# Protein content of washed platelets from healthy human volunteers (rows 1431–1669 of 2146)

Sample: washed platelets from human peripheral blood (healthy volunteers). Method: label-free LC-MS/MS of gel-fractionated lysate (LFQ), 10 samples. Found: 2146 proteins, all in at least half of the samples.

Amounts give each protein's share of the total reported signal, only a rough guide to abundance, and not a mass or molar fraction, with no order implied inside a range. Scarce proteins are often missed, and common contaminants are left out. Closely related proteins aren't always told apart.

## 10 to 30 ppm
  A1BG (Alpha-1B-glycoprotein)
  ABCB6 (ATP-binding cassette sub-family B member 6)
  ACAA1 (3-ketoacyl-CoA thiolase, peroxisomal)
  ACBD3 (Golgi resident protein GCP60)
  ACOT13 (Acyl-coenzyme A thioesterase 13)
  ACYP2 (Acylphosphatase-2)
  ADPRH (ADP-ribosylhydrolase ARH1)
  AHSA1 (Activator of 90 kDa heat shock protein ATPase homolog 1)
  AHSG (Alpha-2-HS-glycoprotein)
  AIP (AH receptor-interacting protein)
  ANKFY1 (Rabankyrin-5)
  AP3S1 (AP-3 complex subunit sigma-1)
  APAF1 (Apoptotic peptidase activating factor 1)
  ARFIP1 (Arfaptin-1)
  ARHGAP10 (Rho GTPase-activating protein 10)
  ARHGAP17 (Rho GTPase-activating protein 17)
  ARL1 (ADP-ribosylation factor-like protein 1)
  ATP1B3 (Sodium/potassium-transporting ATPase subunit beta-3)
  ATP6V1H (V-type proton ATPase subunit H)
  BAG6 (Large proline-rich protein BAG6)
  BRCC3 (Lys-63-specific deubiquitinase BRCC36)
  C1QBP (Complement component 1 Q subcomponent-binding protein, mitochondrial)
  C7orf25 (UPF0415 protein C7orf25)
  CAPN2 (Calpain-2 catalytic subunit)
  CARD19 (Caspase recruitment domain-containing protein 19)
  CARMIL1 (F-actin-uncapping protein LRRC16A)
  CASP4 (Caspase-4)
  CCDC47 (PAT complex subunit CCDC47)
  CD40LG (CD40 ligand)
  CD46 (Membrane cofactor protein)
  CDK5RAP3 (CDK5 regulatory subunit-associated protein 3)
  CHID1 (Chitinase domain-containing protein 1)
  CHKB (Choline/ethanolamine kinase)
  CHORDC1 (Cysteine and histidine-rich domain-containing protein 1)
  CLCN3 (H(+)/Cl(-) exchange transporter 3)
  CLIP1 (CAP-Gly domain-containing linker protein 1)
  CLPP (ATP-dependent Clp protease proteolytic subunit)
  CNPY3 (Protein canopy homolog 3)
  CNST (Consortin)
  COPS7A (COP9 signalosome complex subunit 7a)
  COX7A2L (Cytochrome c oxidase subunit 7A2-like, mitochondrial)
  CP (Ceruloplasmin)
  CPOX (Oxygen-dependent coproporphyrinogen-III oxidase, mitochondrial)
  CRK (Adapter molecule crk)
  CRYZL1 (Quinone oxidoreductase-like protein 1)
  CYFIP2 (Cytoplasmic FMR1-interacting protein)
  DAB2 (Disabled homolog 2)
  DCTN6 (Dynactin subunit 6)
  DHCR7 (7-dehydrocholesterol reductase)
  DHRS4 (Dehydrogenase/reductase SDR family member 4)
  DHRS7B (Dehydrogenase/reductase SDR family member 7B)
  DLAT (Dihydrolipoyllysine-residue acetyltransferase component of pyruvate dehydrogenase complex, mitochondrial)
  DNAJA2 (DnaJ homolog subfamily A member 2)
  DNAJC13 (DnaJ homolog subfamily C member 13)
  DNM3 (Dynamin-3)
  DNPEP (Aspartyl aminopeptidase)
  DOCK11 (Dedicator of cytokinesis protein 11)
  DPP9 (Dipeptidyl peptidase 9)
  DPYD (Dihydropyrimidine dehydrogenase [NADP(+)])
  DUSP22 (Dual specificity protein phosphatase 22)
  DYNLRB1 (Dynein light chain roadblock-type 1)
  ECM1 (Extracellular matrix protein 1)
  EIF1AX (Eukaryotic translation initiation factor 1A, X-chromosomal)
  EIF2A (Eukaryotic translation initiation factor 2A)
  EIF3F (Eukaryotic translation initiation factor 3 subunit F)
  EIF3G (Eukaryotic translation initiation factor 3 subunit G)
  EIF3J (Eukaryotic translation initiation factor 3 subunit J)
  EIF4G3
  EMD (Emerin)
  EML3 (Echinoderm microtubule-associated protein-like 3)
  ERLIN2 (Erlin-2)
  EXOC1 (Exocyst complex component 1)
  EXOC2 (Exocyst complex component 2)
  EXOC3 (Exocyst complex component 3)
  FIBP (Acidic fibroblast growth factor intracellular-binding protein)
  GATM (Glycine amidinotransferase, mitochondrial)
  GGH (Gamma-glutamyl hydrolase)
  GLG1 (Golgi apparatus protein 1)
  GNAI1 (Guanine nucleotide-binding protein G(i) subunit alpha-1)
  GOLT1B (Golgi transport 1 homolog B (S. cerevisiae), isoform CRA_c)
  GPD1L (Glycerol-3-phosphate dehydrogenase 1-like protein)
  GRK2 (Beta-adrenergic receptor kinase 1)
  GRK6 (G protein-coupled receptor kinase 6)
  GUK1 (Guanylate kinase)
  GUSB (Beta-glucuronidase)
  GYG1 (glycogenin glucosyltransferase)
  HACD3 (Very-long-chain (3R)-3-hydroxyacyl-CoA dehydratase 3)
  HEBP1 (Heme-binding protein 1)
  HEBP2 (Heme-binding protein 2)
  HNRNPH1 (Heterogeneous nuclear ribonucleoprotein H1)
  HPS1 (BLOC-3 complex member HPS1)
  HPX (Hemopexin)
  IDE (Insulin-degrading enzyme)
  IGF2BP2 (Insulin-like growth factor 2 mRNA-binding protein 2)
  IGKV3-20 (Immunoglobulin kappa variable 3-20)
  IKBKB (Inhibitor of nuclear factor kappa-B kinase subunit beta)
  IRAG2 (Inositol 1,4,5-triphosphate receptor associated 2)
  ITPA (Inosine triphosphate pyrophosphatase)
  KARS1 (Lysine--tRNA ligase)
  LAMTOR4 (Ragulator complex protein LAMTOR4)
  LAMTOR5 (Ragulator complex protein LAMTOR5)
  LANCL2 (LanC-like protein 2)
  LGALS3BP (Galectin-3-binding protein)
  LGALS8 (Galectin-8)
  LIMA1 (LIM domain and actin binding 1)
  LIPA (Lysosomal acid lipase/cholesteryl ester hydrolase)
  LNPEP (Leucyl-cystinyl aminopeptidase)
  LPCAT3 (Lysophospholipid acyltransferase 5)
  LRRC8D (Volume-regulated anion channel subunit LRRC8D)
  LSM2 (U6 snRNA-associated Sm-like protein LSm2)
  MADD (MAP kinase-activating death domain protein)
  MAN1A1 (Mannosyl-oligosaccharide 1,2-alpha-mannosidase IA)
  MAN2C1 (Alpha-mannosidase 2C1)
  MAT2B (Methionine adenosyltransferase 2 subunit beta)
  MBLAC2 (Acyl-coenzyme A thioesterase MBLAC2)
  MBNL1 (Muscleblind-like protein 1)
  MDP1 (Magnesium-dependent phosphatase 1)
  METAP2 (Methionine aminopeptidase 2)
  METTL26 (Methyltransferase-like 26)
  MIF4GD (MIF4G domain-containing protein)
  MON2 (Protein MON2 homolog)
  MPDU1 (Mannose-P-dolichol utilization defect 1)
  MPI (Mannose-6-phosphate isomerase)
  MPO (Myeloperoxidase)
  MPRIP (Myosin phosphatase Rho-interacting protein)
  MST4
  MYADM (Myeloid-associated differentiation marker)
  MYO5A (Unconventional myosin-Va)
  NAA50 (N-alpha-acetyltransferase 50)
  NANS (N-acetylneuraminate-9-phosphate synthase)
  NARS1 (Asparagine--tRNA ligase, cytoplasmic)
  NAXD (ATP-dependent (S)-NAD(P)H-hydrate dehydratase)
  NAXE (NAD(P)H-hydrate epimerase)
  NDUFA12 (NADH dehydrogenase [ubiquinone] 1 alpha subcomplex subunit 12)
  NDUFA5 (NADH dehydrogenase [ubiquinone] 1 alpha subcomplex subunit 5)
  NDUFA6 (NADH dehydrogenase [ubiquinone] 1 alpha subcomplex subunit 6)
  NDUFB9 (NADH dehydrogenase [ubiquinone] 1 beta subcomplex subunit 9)
  NDUFS5 (NADH dehydrogenase [ubiquinone] iron-sulfur protein 5)
  NDUFS6 (NADH dehydrogenase [ubiquinone] iron-sulfur protein 6, mitochondrial)
  NDUFV2 (NADH dehydrogenase [ubiquinone] flavoprotein 2, mitochondrial)
  NFKB1 (Nuclear factor NF-kappa-B p105 subunit)
  NIBAN1 (Protein Niban 1)
  NIF3L1 (NIF3-like protein 1)
  NMT1 (Glycylpeptide N-tetradecanoyltransferase 1)
  NOMO2 (BOS complex subunit NOMO2)
  NQO2 (N-ribosyldihydronicotinamide:quinone dehydrogenase 2)
  NT5C (5'(3')-deoxyribonucleotidase, cytosolic type)
  NT5C2 (Cytosolic purine 5'-nucleotidase)
  OPLAH (5-oxoprolinase)
  ORM1 (Alpha-1-acid glycoprotein 1)
  ORMDL3 (ORM1-like protein 3)
  OSBPL8 (Oxysterol-binding protein-related protein 8)
  OXR1 (Oxidation resistance protein 1)
  P3H1 (Prolyl 3-hydroxylase 1)
  PCCA (Propionyl-CoA carboxylase alpha chain, mitochondrial)
  PCK2 (Phosphoenolpyruvate carboxykinase [GTP], mitochondrial)
  PFDN1 (Prefoldin subunit 1)
  PFDN6 (Prefoldin subunit 6)
  PFKM (ATP-dependent 6-phosphofructokinase, muscle type)
  PGM2L1 (Glucose 1,6-bisphosphate synthase)
  PITPNC1 (Cytoplasmic phosphatidylinositol transfer protein 1)
  PKN1 (Serine/threonine-protein kinase N1)
  PLPBP (Pyridoxal phosphate homeostasis protein)
  PPIL1 (Peptidyl-prolyl cis-trans isomerase-like 1)
  PPM1B (Protein phosphatase 1B)
  PPP1R12A (Protein phosphatase 1 regulatory subunit 12A)
  PPP1R9B (Neurabin-2)
  PPP5C (Serine/threonine-protein phosphatase 5)
  PRXL2B (Prostamide/prostaglandin F synthase)
  PSMD9 (26S proteasome non-ATPase regulatory subunit 9)
  PTK2B (Protein-tyrosine kinase 2-beta)
  PTPN7 (Tyrosine-protein phosphatase non-receptor type 7)
  PTRHD1 (Putative peptidyl-tRNA hydrolase PTRHD1)
  PURB (Transcriptional regulator protein Pur-beta)
  RAB2B (Ras-related protein Rab-2B)
  RAB31 (Ras-related protein Rab-31)
  RAB3C (Ras-related protein Rab-3C)
  RAB5A (Ras-related protein Rab-5A)
  RABGGTA (Geranylgeranyl transferase type-2 subunit alpha)
  RBPMS2 (RNA-binding protein with multiple splicing 2)
  RDX (Radixin)
  REXO2 (Oligoribonuclease, mitochondrial)
  RIMOC1 (RAB7A-interacting MON1-CCZ1 complex subunit 1)
  RPLP0 (Large ribosomal subunit protein uL10)
  RPS12 (Small ribosomal subunit protein eS12)
  RPS6KA3
  RTCA (RNA 3'-terminal phosphate cyclase)
  SAMD9 (Sterile alpha motif domain-containing protein 9)
  SCRN1 (Secernin-1)
  SDF2 (Stromal cell-derived factor 2)
  SEC13 (Protein SEC13 homolog)
  SEC61B (Protein transport protein Sec61 subunit beta)
  SEMA4D (Semaphorin-4D)
  SERPINA4 (Kallistatin)
  SGTA (Small glutamine-rich tetratricopeptide repeat-containing protein alpha)
  SH3GLB2 (Endophilin-B2)
  SHPK (Sedoheptulokinase)
  SKIC8 (Superkiller complex protein 8)
  SLC27A4 (Long-chain fatty acid transport protein 4)
  SMAD2 (Mothers against decapentaplegic homolog 2)
  SMAP2 (Stromal membrane-associated protein 2)
  SNX17 (Sorting nexin-17)
  SNX9 (Sorting nexin-9)
  SPCS1 (Signal peptidase complex subunit 1)
  STAT5A (Signal transducer and activator of transcription)
  STK10 (Serine/threonine-protein kinase 10)
  STOML2 (Stomatin-like protein 2, mitochondrial)
  SUCLG2 (Succinate--CoA ligase [GDP-forming] subunit beta, mitochondrial)
  TARS3 (Threonine--tRNA ligase 2, cytoplasmic)
  TBCD (Tubulin-specific chaperone D)
  TEX264 (Testis-expressed protein 264)
  TIMP3 (Metalloproteinase inhibitor 3)
  TIPRL (TIP41-like protein)
  TM9SF4 (Transmembrane 9 superfamily member 4)
  TMED3 (Transmembrane emp24 domain-containing protein 3)
  TMEM256-PLSCR3 (TMEM256-PLSCR3 readthrough (NMD candidate))
  TMX3 (Protein disulfide-isomerase TMX3)
  TNPO3 (Transportin-3)
  TNS1 (Tensin 1)
  TRAF6 (TNF receptor-associated factor 6)
  TRAPPC6B (Trafficking protein particle complex subunit 6B)
  TRIM21 (E3 ubiquitin-protein ligase TRIM21)
  TRIP10 (Cdc42-interacting protein 4)
  TRPC6 (Short transient receptor potential channel 6)
  TTYH3 (Protein tweety homolog 3)
  TXNDC12 (Thioredoxin domain-containing protein 12)
  UBA5 (Ubiquitin-like modifier-activating enzyme 5)
  UBE2H (Ubiquitin-conjugating enzyme E2 H)
  UBL4A (Ubiquitin-like protein 4A)
  UCHL5 (Ubiquitin carboxyl-terminal hydrolase isozyme L5)
  UMPS (Uridine 5'-monophosphate synthase)
  UQCR10 (Cytochrome b-c1 complex subunit 9)
  UQCRH (Cytochrome b-c1 complex subunit 6, mitochondrial)
  USP7 (Ubiquitin carboxyl-terminal hydrolase 7)
  VAMP3 (Vesicle-associated membrane protein 3)
  VPS25 (Vacuolar protein-sorting-associated protein 25)
  VPS36 (Vacuolar protein-sorting-associated protein 36)
  WASHC5 (WASH complex subunit 5)
  WDFY1 (WD repeat and FYVE domain-containing protein 1)